## very-long-chain (3R)-3-hydroxyacyl-CoA dehydratase (PF3D7_1331600) in Plasmodium falciparum [C0H5F1]

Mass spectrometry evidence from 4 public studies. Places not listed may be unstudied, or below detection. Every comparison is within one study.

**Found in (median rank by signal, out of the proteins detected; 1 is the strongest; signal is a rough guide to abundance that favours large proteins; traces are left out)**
• gametocytes; no. 820 of 4300 (1 study)
• cultured cells; no. 950 of 3800 (2 studies, 860 to 1000)
• asexual blood stage (Plasmodium falciparum with Homo sapiens); no. 1400 of 5900 (1 study)
• cultured cells (Plasmodium falciparum with Homo sapiens); no. 1700 of 2500 (1 study)